Cupriavidus metallidurans era (GTPase Era)

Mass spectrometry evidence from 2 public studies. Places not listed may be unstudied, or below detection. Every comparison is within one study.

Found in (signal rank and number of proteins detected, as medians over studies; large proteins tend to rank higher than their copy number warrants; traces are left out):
- cultured cells: rank 810 of 1900 (2 studies, 450 to 1200)

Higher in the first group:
- Cupriavidus metallidurans CH34 cells in mineral water | copper ions (2 days) vs untreated | 5.5-fold (n=3)
- Cupriavidus metallidurans CH34 cells in mineral water | copper ions (3 days) vs untreated | 6-fold (n=3)
- Cupriavidus metallidurans CH34 cells in mineral water | copper ions (4 days) vs untreated | 7.7-fold (n=3)